== Canis lupus NAGA Alpha-galactosidase ==

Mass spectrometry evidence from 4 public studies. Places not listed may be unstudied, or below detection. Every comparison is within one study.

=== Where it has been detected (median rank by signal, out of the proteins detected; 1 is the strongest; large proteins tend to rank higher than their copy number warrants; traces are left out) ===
endothelial colony-forming cells [#920 of 7200 (1 study)]
cerebrospinal fluid [#630 of 1000 (1 study)]
mammary tumor [#1200 of 2000 (1 study)]

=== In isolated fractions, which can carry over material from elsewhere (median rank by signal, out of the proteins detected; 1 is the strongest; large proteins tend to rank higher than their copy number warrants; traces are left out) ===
dog uterine stromal cells, extracellular vesicles [#560 of 2200 (1 study)]